Escherichia coli kefC (Glutathione-regulated potassium-efflux system protein KefC)

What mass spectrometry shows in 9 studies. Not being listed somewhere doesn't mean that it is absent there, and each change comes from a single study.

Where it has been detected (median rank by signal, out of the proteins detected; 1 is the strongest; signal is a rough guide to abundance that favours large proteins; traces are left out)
• cultured cells — no. 1600 of 2500 (5 studies, 1100 to 1800)

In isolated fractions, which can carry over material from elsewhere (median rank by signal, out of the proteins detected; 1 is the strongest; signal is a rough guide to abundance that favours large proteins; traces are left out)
• cultured cells, membrane vesicles, gradient fraction 4 — no. 350 of 2000 (1 study)
• cultured cells, membrane vesicles, gradient fraction 3 — no. 330 of 1600 (1 study)
• cultured cells, membrane vesicles, gradient fraction 2 — no. 230 of 760 (1 study)
• cultured cells, membrane vesicles, gradient fraction 5 — no. 430 of 2000 (1 study)
• cultured cells, membrane vesicles, gradient fraction 6 — no. 540 of 2000 (1 study)
• cultured cells, membranes — no. 600 of 2000 (1 study)

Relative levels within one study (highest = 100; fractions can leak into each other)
• fractions of cultured cells: membrane vesicles, gradient fraction 4 100, membrane vesicles, gradient fraction 3 93, membrane vesicles, gradient fraction 5 75, membrane vesicles, gradient fraction 2 66, down to membrane vesicles 35

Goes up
• Escherichia coli K-12 MG1655 cultures; 5x rnpA49 amplification vs rnpA49 parent, both at 30 C: 1.3-fold (n=2)
• soluble fraction of E. coli delta metC cells grown in minimal medium to stationary phase; Resc4 expression vs natural metC expression: quantified only in Resc4 soluble (n=3)

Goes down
• Escherichia coli K-12 cells; editing-deficient IleRS vs wild-type IleRS, both with clpB deletion and valine added: 2.1-fold (n=4)
• Escherichia coli K-12 cells; valine added vs no addition, editing-deficient IleRS with clpB deletion: 2-fold (n=4)
• Escherichia coli K-12 cells; norvaline added vs no addition, editing-deficient IleRS with clpB deletion: 1.9-fold (n=4)
• Escherichia coli K-12 cells; valine added vs no addition, editing-deficient IleRS: 1.6-fold (n=4)
• Escherichia coli K-12 cells; norvaline added vs no addition, editing-deficient IleRS: 2-fold (n=4)